**3-Sulfoalanine**

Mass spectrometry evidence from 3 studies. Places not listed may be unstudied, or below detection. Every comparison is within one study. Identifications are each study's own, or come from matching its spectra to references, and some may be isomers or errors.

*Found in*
- feces (Homo sapiens)	1 study
- rumen fluid (Ovis aries)	1 study

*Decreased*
- luminal contents of the cecum of C57BL/6 mice | amoxicillin vs vehicle | 3.5x (n=6)